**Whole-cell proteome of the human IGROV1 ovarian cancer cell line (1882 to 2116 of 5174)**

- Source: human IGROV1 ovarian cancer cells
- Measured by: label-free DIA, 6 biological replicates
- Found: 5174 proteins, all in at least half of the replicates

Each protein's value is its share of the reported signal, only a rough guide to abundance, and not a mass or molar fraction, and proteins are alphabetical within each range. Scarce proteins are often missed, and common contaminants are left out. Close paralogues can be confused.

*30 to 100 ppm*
{"Gene": "AAAS", "Accession": "Q9NRG9", "Protein": "Aladin"}
{"Gene": "AACS", "Accession": "Q86V21", "Protein": "Acetoacetyl-CoA synthetase"}
{"Gene": "ACADSB", "Accession": "P45954", "Protein": "Short/branched chain specific acyl-CoA dehydrogenase, mitochondrial"}
{"Gene": "ACOT1", "Accession": "Q86TX2", "Protein": "Acyl-coenzyme A thioesterase 1"}
{"Gene": "ACOX1", "Accession": "Q15067", "Protein": "Peroxisomal acyl-coenzyme A oxidase 1"}
{"Gene": "ACSL1", "Accession": "P33121", "Protein": "Long-chain-fatty-acid--CoA ligase 1"}
{"Gene": "ACSL4", "Accession": "O60488", "Protein": "Long-chain-fatty-acid--CoA ligase 4"}
{"Gene": "ACY1", "Accession": "Q03154", "Protein": "Aminoacylase-1"}
{"Gene": "ADAM9", "Accession": "Q13443", "Protein": "Disintegrin and metalloproteinase domain-containing protein 9"}
{"Gene": "AFG2A", "Accession": "Q8NB90", "Protein": "ATPase family gene 2 protein homolog A"}
{"Gene": "AHCTF1", "Accession": "Q8WYP5", "Protein": "Protein ELYS"}
{"Gene": "AKAP12", "Accession": "Q02952", "Protein": "A-kinase anchor protein 12"}
{"Gene": "AKR7A2", "Accession": "O43488", "Protein": "Aflatoxin B1 aldehyde reductase member 2"}
{"Gene": "ALDH16A1", "Accession": "Q8IZ83", "Protein": "Aldehyde dehydrogenase family 16 member A1"}
{"Gene": "ALG5", "Accession": "Q9Y673", "Protein": "Dolichyl-phosphate beta-glucosyltransferase"}
{"Gene": "ANK1", "Accession": "P16157", "Protein": "Ankyrin-1"}
{"Gene": "ANKRD17/ANKHD1", "Accession": "O75179", "Protein": "Ankyrin repeat domain-containing protein 17"}
{"Gene": "AQR", "Accession": "O60306", "Protein": "RNA helicase aquarius"}
{"Gene": "ARFGAP2", "Accession": "Q8N6H7", "Protein": "ADP-ribosylation factor GTPase-activating protein 2"}
{"Gene": "ARPP19", "Accession": "P56211", "Protein": "cAMP-regulated phosphoprotein 19"}
{"Gene": "ASPH", "Accession": "Q12797", "Protein": "Aspartyl/asparaginyl beta-hydroxylase"}
{"Gene": "ASPSCR1", "Accession": "Q9BZE9", "Protein": "Tether containing UBX domain for GLUT4"}
{"Gene": "ATAD1", "Accession": "Q8NBU5", "Protein": "Outer mitochondrial transmembrane helix translocase"}
{"Gene": "BABAM2", "Accession": "Q9NXR7", "Protein": "BRISC and BRCA1-A complex member 2"}
{"Gene": "BPNT1", "Accession": "O95861", "Protein": "3'(2'),5'-bisphosphate nucleotidase 1"}
{"Gene": "BYSL", "Accession": "Q13895", "Protein": "Bystin"}
{"Gene": "CD2BP2", "Accession": "O95400", "Protein": "CD2 antigen cytoplasmic tail-binding protein 2"}
{"Gene": "CD44", "Accession": "P16070", "Protein": "CD44 antigen"}
{"Gene": "CD46", "Accession": "P15529", "Protein": "Membrane cofactor protein"}
{"Gene": "CDC23", "Accession": "Q9UJX2", "Protein": "Cell division cycle protein 23 homolog"}
{"Gene": "CEP170", "Accession": "Q5SW79", "Protein": "Centrosomal protein of 170 kDa"}
{"Gene": "CHLSN", "Accession": "Q9BRJ6", "Protein": "Protein cholesin"}
{"Gene": "CHMP3", "Accession": "Q9Y3E7", "Protein": "Charged multivesicular body protein 3"}
{"Gene": "CHMP4A", "Accession": "Q9BY43", "Protein": "Charged multivesicular body protein 4a"}
{"Gene": "CIAO1", "Accession": "O76071", "Protein": "Probable cytosolic iron-sulfur protein assembly protein CIAO1"}
{"Gene": "CISD2", "Accession": "Q8N5K1", "Protein": "CDGSH iron-sulfur domain-containing protein 2"}
{"Gene": "COPE", "Accession": "O14579", "Protein": "Coatomer subunit epsilon"}
{"Gene": "CPT2", "Accession": "P23786", "Protein": "Carnitine O-palmitoyltransferase 2, mitochondrial"}
{"Gene": "CRK", "Accession": "P46108", "Protein": "Adapter molecule crk"}
{"Gene": "CTBP1", "Accession": "Q13363", "Protein": "C-terminal-binding protein 1"}
{"Gene": "CTBP2", "Accession": "P56545", "Protein": "C-terminal-binding protein 2"}
{"Gene": "CTNNA1", "Accession": "P35221", "Protein": "Catenin alpha-1"}
{"Gene": "CTNNBL1", "Accession": "Q8WYA6", "Protein": "Beta-catenin-like protein 1"}
{"Gene": "CUL2", "Accession": "Q13617", "Protein": "Cullin-2"}
{"Gene": "DCLK2", "Accession": "Q8N568", "Protein": "Serine/threonine-protein kinase DCLK2"}
{"Gene": "DDI2", "Accession": "Q5TDH0", "Protein": "Protein DDI1 homolog 2"}
{"Gene": "DFFA", "Accession": "O00273", "Protein": "DNA fragmentation factor subunit alpha"}
{"Gene": "DHX16", "Accession": "O60231", "Protein": "Pre-mRNA-splicing factor ATP-dependent RNA helicase DHX16"}
{"Gene": "DIAPH1", "Accession": "O60610", "Protein": "Protein diaphanous homolog 1"}
{"Gene": "DRG2", "Accession": "P55039", "Protein": "Developmentally-regulated GTP-binding protein 2"}
{"Gene": "ECHDC1", "Accession": "Q9NTX5", "Protein": "Ethylmalonyl-CoA decarboxylase"}
{"Gene": "ECI2", "Accession": "O75521", "Protein": "Enoyl-CoA delta isomerase 2"}
{"Gene": "ENOPH1", "Accession": "Q9UHY7", "Protein": "Enolase-phosphatase E1"}
{"Gene": "ERAP1", "Accession": "Q9NZ08", "Protein": "Endoplasmic reticulum aminopeptidase 1"}
{"Gene": "EXOSC8", "Accession": "Q96B26", "Protein": "Exosome complex component RRP43"}
{"Gene": "FAHD1", "Accession": "Q6P587", "Protein": "Oxaloacetate tautomerase FAHD1, mitochondrial"}
{"Gene": "FARP1", "Accession": "Q9Y4F1", "Protein": "FERM, ARHGEF and pleckstrin domain-containing protein 1"}
{"Gene": "FKBP9", "Accession": "O95302", "Protein": "Peptidyl-prolyl cis-trans isomerase FKBP9"}
{"Gene": "FTO", "Accession": "Q9C0B1", "Protein": "Alpha-ketoglutarate-dependent dioxygenase FTO"}
{"Gene": "FUCA1", "Accession": "P04066", "Protein": "Tissue alpha-L-fucosidase"}
{"Gene": "FXN", "Accession": "Q16595", "Protein": "Frataxin, mitochondrial"}
{"Gene": "GEMIN5", "Accession": "Q8TEQ6", "Protein": "Gem-associated protein 5"}
{"Gene": "GLG1", "Accession": "Q92896", "Protein": "Golgi apparatus protein 1"}
{"Gene": "GMPR2", "Accession": "Q9P2T1", "Protein": "GMP reductase 2"}
{"Gene": "GNA11", "Accession": "P29992", "Protein": "Guanine nucleotide-binding protein subunit alpha-11"}
{"Gene": "GNAI3", "Accession": "P08754", "Protein": "Guanine nucleotide-binding protein G(i) subunit alpha-3"}
{"Gene": "GNL2", "Accession": "Q13823", "Protein": "Nucleolar GTP-binding protein 2"}
{"Gene": "GOPC", "Accession": "Q9HD26", "Protein": "Golgi-associated PDZ and coiled-coil motif-containing protein"}
{"Gene": "GTF2F1", "Accession": "P35269", "Protein": "General transcription factor IIF subunit 1"}
{"Gene": "HACD2", "Accession": "Q6Y1H2", "Protein": "Very-long-chain (3R)-3-hydroxyacyl-CoA dehydratase 2"}
{"Gene": "HERC4", "Accession": "Q5GLZ8", "Protein": "Probable E3 ubiquitin-protein ligase HERC4"}
{"Gene": "HMOX2", "Accession": "P30519", "Protein": "Heme oxygenase 2"}
{"Gene": "HOOK1", "Accession": "Q9UJC3", "Protein": "Protein Hook homolog 1"}
{"Gene": "HS1BP3", "Accession": "Q53T59", "Protein": "HCLS1-binding protein 3"}
{"Gene": "HSP90AB4P", "Accession": "Q58FF6", "Protein": "Putative heat shock protein HSP 90-beta 4"}
{"Gene": "HSPBP1", "Accession": "Q9NZL4", "Protein": "Hsp70-binding protein 1"}
{"Gene": "IKBIP", "Accession": "Q70UQ0", "Protein": "Inhibitor of nuclear factor kappa-B kinase-interacting protein"}
{"Gene": "IMPA2", "Accession": "O14732", "Protein": "Inositol monophosphatase 2"}
{"Gene": "INF2", "Accession": "Q27J81", "Protein": "Inverted formin-2"}
{"Gene": "ISG15", "Accession": "P05161", "Protein": "Ubiquitin-like protein ISG15"}
{"Gene": "IST1", "Accession": "P53990", "Protein": "IST1 homolog"}
{"Gene": "ITGA3", "Accession": "P26006", "Protein": "Integrin alpha-3"}
{"Gene": "IWS1", "Accession": "Q96ST2", "Protein": "Protein IWS1 homolog"}
{"Gene": "JMJD6", "Accession": "Q6NYC1", "Protein": "Bifunctional arginine demethylase and lysyl-hydroxylase JMJD6"}
{"Gene": "KIF11", "Accession": "P52732", "Protein": "Kinesin-like protein KIF11"}
{"Gene": "KIF4A", "Accession": "O95239", "Protein": "Chromosome-associated kinesin KIF4A"}
{"Gene": "KNOP1", "Accession": "Q1ED39", "Protein": "Lysine-rich nucleolar protein 1"}
{"Gene": "LANCL1", "Accession": "O43813", "Protein": "Glutathione S-transferase LANCL1"}
{"Gene": "LIMS1", "Accession": "P48059", "Protein": "LIM and senescent cell antigen-like-containing domain protein 1"}
{"Gene": "LNPK", "Accession": "Q9C0E8", "Protein": "Endoplasmic reticulum junction formation protein lunapark"}
{"Gene": "LPP", "Accession": "Q93052", "Protein": "Lipoma-preferred partner"}
{"Gene": "LSM14A", "Accession": "Q8ND56", "Protein": "Protein LSM14 homolog A"}
{"Gene": "LSM4", "Accession": "Q9Y4Z0", "Protein": "U6 snRNA-associated Sm-like protein LSm4"}
{"Gene": "LSS", "Accession": "P48449", "Protein": "Lanosterol synthase"}
{"Gene": "MBOAT7", "Accession": "Q96N66", "Protein": "Membrane-bound acylglycerophosphatidylinositol O-acyltransferase MBOAT7"}
{"Gene": "MFGE8", "Accession": "Q08431", "Protein": "Lactadherin"}
{"Gene": "MIX23", "Accession": "Q4VC31", "Protein": "Protein MIX23"}
{"Gene": "MRPL22", "Accession": "Q9NWU5", "Protein": "Large ribosomal subunit protein uL22m"}
{"Gene": "MRPL49", "Accession": "Q13405", "Protein": "Large ribosomal subunit protein mL49"}
{"Gene": "MRPL55", "Accession": "Q7Z7F7", "Protein": "Large ribosomal subunit protein mL55"}
{"Gene": "MRPL58", "Accession": "Q14197", "Protein": "Large ribosomal subunit protein mL62"}
{"Gene": "MRPS18A", "Accession": "Q9NVS2", "Protein": "Large ribosomal subunit protein mL66"}
{"Gene": "MRPS6", "Accession": "P82932", "Protein": "Small ribosomal subunit protein bS6m"}
{"Gene": "MRPS7", "Accession": "Q9Y2R9", "Protein": "Small ribosomal subunit protein uS7m"}
{"Gene": "MTA3", "Accession": "Q9BTC8", "Protein": "Metastasis-associated protein MTA3"}
{"Gene": "MTAP", "Accession": "Q13126", "Protein": "S-methyl-5'-thioadenosine phosphorylase"}
{"Gene": "MVD", "Accession": "P53602", "Protein": "Diphosphomevalonate decarboxylase"}
{"Gene": "MYEF2", "Accession": "Q9P2K5", "Protein": "Myelin expression factor 2"}
{"Gene": "NAGK", "Accession": "Q9UJ70", "Protein": "N-acetyl-D-glucosamine kinase"}
{"Gene": "NBN", "Accession": "O60934", "Protein": "Nibrin"}
{"Gene": "NCAPG", "Accession": "Q9BPX3", "Protein": "Condensin complex subunit 3"}
{"Gene": "NCK1", "Accession": "P16333", "Protein": "SH2/SH3 adapter protein NCK1"}
{"Gene": "NDUFA10", "Accession": "O95299", "Protein": "NADH dehydrogenase [ubiquinone] 1 alpha subcomplex subunit 10, mitochondrial"}
{"Gene": "NDUFA12", "Accession": "Q9UI09", "Protein": "NADH dehydrogenase [ubiquinone] 1 alpha subcomplex subunit 12"}
{"Gene": "NDUFA13", "Accession": "Q9P0J0", "Protein": "NADH dehydrogenase [ubiquinone] 1 alpha subcomplex subunit 13"}
{"Gene": "NDUFAF2", "Accession": "Q8N183", "Protein": "NADH dehydrogenase [ubiquinone] 1 alpha subcomplex assembly factor 2"}
{"Gene": "NDUFB10", "Accession": "O96000", "Protein": "NADH dehydrogenase [ubiquinone] 1 beta subcomplex subunit 10"}
{"Gene": "NELFCD", "Accession": "Q8IXH7", "Protein": "Negative elongation factor C/D"}
{"Gene": "NOL3", "Accession": "O60936", "Protein": "Nucleolar protein 3"}
{"Gene": "NSA2", "Accession": "O95478", "Protein": "Ribosome biogenesis protein NSA2 homolog"}
{"Gene": "NSUN4", "Accession": "Q96CB9", "Protein": "5-cytosine rRNA methyltransferase NSUN4"}
{"Gene": "NUCB1", "Accession": "Q02818", "Protein": "Nucleobindin-1"}
{"Gene": "NUDCD2", "Accession": "Q8WVJ2", "Protein": "NudC domain-containing protein 2"}
{"Gene": "NUP50", "Accession": "Q9UKX7", "Protein": "Nuclear pore complex protein Nup50"}
{"Gene": "NUP54", "Accession": "Q7Z3B4", "Protein": "Nucleoporin p54"}
{"Gene": "OPA1", "Accession": "O60313", "Protein": "Dynamin-like GTPase OPA1, mitochondrial"}
{"Gene": "OSGEP", "Accession": "Q9NPF4", "Protein": "tRNA N6-adenosine threonylcarbamoyltransferase"}
{"Gene": "P4HA2", "Accession": "O15460", "Protein": "Prolyl 4-hydroxylase subunit alpha-2"}
{"Gene": "PABPN1", "Accession": "Q86U42", "Protein": "Polyadenylate-binding protein 2"}
{"Gene": "PAF1", "Accession": "Q8N7H5", "Protein": "RNA polymerase II-associated factor 1 homolog"}
{"Gene": "PAK1IP1", "Accession": "Q9NWT1", "Protein": "p21-activated protein kinase-interacting protein 1"}
{"Gene": "PAPSS1", "Accession": "O43252", "Protein": "Bifunctional 3'-phosphoadenosine 5'-phosphosulfate synthase 1"}
{"Gene": "PARVB/PARVA", "Accession": "Q9HBI1", "Protein": "Beta-parvin"}
{"Gene": "PAXX", "Accession": "Q9BUH6", "Protein": "Protein PAXX"}
{"Gene": "PCYOX1", "Accession": "Q9UHG3", "Protein": "Prenylcysteine oxidase 1"}
{"Gene": "PDXDC1", "Accession": "Q6P996", "Protein": "Pyridoxal-dependent decarboxylase domain-containing protein 1"}
{"Gene": "PFDN1", "Accession": "O60925", "Protein": "Prefoldin subunit 1"}
{"Gene": "PGM5", "Accession": "Q15124", "Protein": "Phosphoglucomutase-like protein 5"}
{"Gene": "PITPNB", "Accession": "P48739", "Protein": "Phosphatidylinositol transfer protein beta isoform"}
{"Gene": "PLXNB2", "Accession": "O15031", "Protein": "Plexin-B2"}
{"Gene": "POLR1B", "Accession": "Q9H9Y6", "Protein": "DNA-directed RNA polymerase I subunit RPA2"}
{"Gene": "POLR1E", "Accession": "Q9GZS1", "Protein": "DNA-directed RNA polymerase I subunit RPA49"}
{"Gene": "POLR1F", "Accession": "Q3B726", "Protein": "DNA-directed RNA polymerase I subunit RPA43"}
{"Gene": "POLR2E", "Accession": "P19388", "Protein": "DNA-directed RNA polymerases I, II, and III subunit RPABC1"}
{"Gene": "PPP1R7", "Accession": "Q15435", "Protein": "Protein phosphatase 1 regulatory subunit 7"}
{"Gene": "PPP3CA", "Accession": "Q08209", "Protein": "Protein phosphatase 3 catalytic subunit alpha"}
{"Gene": "PPP4R1", "Accession": "Q8TF05", "Protein": "Serine/threonine-protein phosphatase 4 regulatory subunit 1"}
{"Gene": "PPP5C", "Accession": "P53041", "Protein": "Serine/threonine-protein phosphatase 5"}
{"Gene": "PPP6C", "Accession": "O00743", "Protein": "Serine/threonine-protein phosphatase 6 catalytic subunit"}
{"Gene": "PREB", "Accession": "Q9HCU5", "Protein": "Guanine nucleotide-exchange factor SEC12"}
{"Gene": "PRKACA/PRKACB", "Accession": "P17612", "Protein": "cAMP-dependent protein kinase catalytic subunit alpha"}
{"Gene": "PRRX2", "Accession": "Q99811", "Protein": "Paired mesoderm homeobox protein 2"}
{"Gene": "PTK7", "Accession": "Q13308", "Protein": "Inactive tyrosine-protein kinase 7"}
{"Gene": "PURA", "Accession": "Q00577", "Protein": "Transcriptional activator protein Pur-alpha"}
{"Gene": "RAB21", "Accession": "Q9UL25", "Protein": "Ras-related protein Rab-21"}
{"Gene": "RAB23", "Accession": "Q9ULC3", "Protein": "Ras-related protein Rab-23"}
{"Gene": "RAB34", "Accession": "Q9BZG1", "Protein": "Ras-related protein Rab-34"}
{"Gene": "RAB9A", "Accession": "P51151", "Protein": "Ras-related protein Rab-9A"}
{"Gene": "RBM10", "Accession": "P98175", "Protein": "RNA-binding protein 10"}
{"Gene": "RBM28", "Accession": "Q9NW13", "Protein": "RNA-binding protein 28"}
{"Gene": "RBM34", "Accession": "P42696", "Protein": "RNA-binding protein 34"}
{"Gene": "RBPMS", "Accession": "Q93062", "Protein": "RNA-binding protein with multiple splicing"}
{"Gene": "RCN2", "Accession": "Q14257", "Protein": "Reticulocalbin-2"}
{"Gene": "RDH11", "Accession": "Q8TC12", "Protein": "Retinol dehydrogenase 11"}
{"Gene": "RIPK2", "Accession": "O43353", "Protein": "Receptor-interacting serine/threonine-protein kinase 2"}
{"Gene": "RMDN3", "Accession": "Q96TC7", "Protein": "Regulator of microtubule dynamics protein 3"}
{"Gene": "RNF114", "Accession": "Q9Y508", "Protein": "E3 ubiquitin-protein ligase RNF114"}
{"Gene": "RO60", "Accession": "P10155", "Protein": "RNA-binding protein RO60"}
{"Gene": "ROCK2", "Accession": "O75116", "Protein": "Rho-associated protein kinase 2"}
{"Gene": "RPA3", "Accession": "P35244", "Protein": "Replication protein A 14 kDa subunit"}
{"Gene": "RPL22L1", "Accession": "Q6P5R6", "Protein": "Ribosomal protein eL22-like"}
{"Gene": "RPRD1A", "Accession": "Q96P16", "Protein": "Regulation of nuclear pre-mRNA domain-containing protein 1A"}
{"Gene": "RRAS2", "Accession": "P62070", "Protein": "Ras-related protein R-Ras2"}
{"Gene": "RRP15", "Accession": "Q9Y3B9", "Protein": "RRP15-like protein"}
{"Gene": "RSU1", "Accession": "Q15404", "Protein": "Ras suppressor protein 1"}
{"Gene": "RTN3", "Accession": "O95197", "Protein": "Reticulon-3"}
{"Gene": "SACM1L", "Accession": "Q9NTJ5", "Protein": "Phosphatidylinositol-3-phosphatase SAC1"}
{"Gene": "SACS", "Accession": "Q9NZJ4", "Protein": "Sacsin"}
{"Gene": "SART1", "Accession": "O43290", "Protein": "U4/U6.U5 tri-snRNP-associated protein 1"}
{"Gene": "SCAMP3", "Accession": "O14828", "Protein": "Secretory carrier-associated membrane protein 3"}
{"Gene": "SDF4", "Accession": "Q9BRK5", "Protein": "45 kDa calcium-binding protein"}
{"Gene": "SEC24D", "Accession": "O94855", "Protein": "Protein transport protein Sec24D"}
{"Gene": "SEC63", "Accession": "Q9UGP8", "Protein": "Translocation protein SEC63 homolog"}
{"Gene": "SEPTIN8", "Accession": "Q92599", "Protein": "Septin-8"}
{"Gene": "SF3A2", "Accession": "Q15428", "Protein": "Splicing factor 3A subunit 2"}
{"Gene": "SH3GL1", "Accession": "Q99961", "Protein": "Endophilin-A2"}
{"Gene": "SHTN1", "Accession": "A0MZ66", "Protein": "Shootin-1"}
{"Gene": "SLC25A12", "Accession": "O75746", "Protein": "Electrogenic aspartate/glutamate antiporter SLC25A12, mitochondrial"}
{"Gene": "SMARCE1", "Accession": "Q969G3", "Protein": "SWI/SNF-related matrix-associated actin-dependent regulator of chromatin subfamily E member 1"}
{"Gene": "SNAP23", "Accession": "O00161", "Protein": "Synaptosomal-associated protein 23"}
{"Gene": "SNF8", "Accession": "Q96H20", "Protein": "Vacuolar-sorting protein SNF8"}
{"Gene": "SNRPGP15/SNRPG", "Accession": "A8MWD9", "Protein": "Putative small nuclear ribonucleoprotein G-like protein 15"}
{"Gene": "SNX12", "Accession": "Q9UMY4", "Protein": "Sorting nexin-12"}
{"Gene": "SNX9", "Accession": "Q9Y5X1", "Protein": "Sorting nexin-9"}
{"Gene": "SON", "Accession": "P18583", "Protein": "Protein SON"}
{"Gene": "SORBS3", "Accession": "O60504", "Protein": "Vinexin"}
{"Gene": "SPCS2", "Accession": "Q15005", "Protein": "Signal peptidase complex subunit 2"}
{"Gene": "SPCS3", "Accession": "P61009", "Protein": "Signal peptidase complex subunit 3"}
{"Gene": "SRP54", "Accession": "P61011", "Protein": "Signal recognition particle subunit SRP54"}
{"Gene": "SRPRB", "Accession": "Q9Y5M8", "Protein": "Signal recognition particle receptor subunit beta"}
{"Gene": "SRRM1", "Accession": "Q8IYB3", "Protein": "Serine/arginine repetitive matrix protein 1"}
{"Gene": "STAM2", "Accession": "O75886", "Protein": "Signal transducing adapter molecule 2"}
{"Gene": "STXBP3", "Accession": "O00186", "Protein": "Syntaxin-binding protein 3"}
{"Gene": "SUGP2", "Accession": "Q8IX01", "Protein": "SURP and G-patch domain-containing protein 2"}
{"Gene": "SUMO1", "Accession": "P63165", "Protein": "Small ubiquitin-related modifier 1"}
{"Gene": "TACO1", "Accession": "Q9BSH4", "Protein": "Translational activator of cytochrome c oxidase 1"}
{"Gene": "TBC1D15", "Accession": "Q8TC07", "Protein": "TBC1 domain family member 15"}
{"Gene": "TBL1XR1", "Accession": "Q9BZK7", "Protein": "F-box-like/WD repeat-containing protein TBL1XR1"}
{"Gene": "THOC2", "Accession": "Q8NI27", "Protein": "THO complex subunit 2"}
{"Gene": "TIMM44", "Accession": "O43615", "Protein": "Mitochondrial import inner membrane translocase subunit TIM44"}
{"Gene": "TIPRL", "Accession": "O75663", "Protein": "TIP41-like protein"}
{"Gene": "TLE1", "Accession": "Q04724", "Protein": "Transducin-like enhancer protein 1"}
{"Gene": "TMED9", "Accession": "Q9BVK6", "Protein": "Transmembrane emp24 domain-containing protein 9"}
{"Gene": "TMEM205", "Accession": "Q6UW68", "Protein": "Transmembrane protein 205"}
{"Gene": "TNPO3", "Accession": "Q9Y5L0", "Protein": "Transportin-3"}
{"Gene": "TPP1", "Accession": "O14773", "Protein": "Tripeptidyl-peptidase 1"}
{"Gene": "TRAM1", "Accession": "Q15629", "Protein": "Translocating chain-associated membrane protein 1"}
{"Gene": "TSFM", "Accession": "P43897", "Protein": "Elongation factor Ts, mitochondrial"}
{"Gene": "TSG101", "Accession": "Q99816", "Protein": "Tumor susceptibility gene 101 protein"}
{"Gene": "TTC1", "Accession": "Q99614", "Protein": "Tetratricopeptide repeat protein 1"}
{"Gene": "TXLNG", "Accession": "Q9NUQ3", "Protein": "Gamma-taxilin"}
{"Gene": "UBE3C", "Accession": "Q15386", "Protein": "Ubiquitin-protein ligase E3C"}
{"Gene": "UFM1", "Accession": "P61960", "Protein": "Ubiquitin-fold modifier 1"}
{"Gene": "UQCRQ", "Accession": "O14949", "Protein": "Cytochrome b-c1 complex subunit 8"}
{"Gene": "UTP15", "Accession": "Q8TED0", "Protein": "U3 small nucleolar RNA-associated protein 15 homolog"}
{"Gene": "VPS25", "Accession": "Q9BRG1", "Protein": "Vacuolar protein-sorting-associated protein 25"}
{"Gene": "VPS4A", "Accession": "Q9UN37", "Protein": "Vacuolar protein sorting-associated protein 4A"}
{"Gene": "VPS51", "Accession": "Q9UID3", "Protein": "Vacuolar protein sorting-associated protein 51 homolog"}
{"Gene": "VRK1", "Accession": "Q99986", "Protein": "Serine/threonine-protein kinase VRK1"}
{"Gene": "WBP11", "Accession": "Q9Y2W2", "Protein": "WW domain-binding protein 11"}
{"Gene": "WDR91", "Accession": "A4D1P6", "Protein": "WD repeat-containing protein 91"}
{"Gene": "XPNPEP3", "Accession": "Q9NQH7", "Protein": "Xaa-Pro aminopeptidase 3"}
{"Gene": "YBX3", "Accession": "P16989", "Protein": "Y-box-binding protein 3"}
{"Gene": "ZFPL1", "Accession": "O95159", "Protein": "Zinc finger protein-like 1"}
{"Gene": "ZFR", "Accession": "Q96KR1", "Protein": "Zinc finger RNA-binding protein"}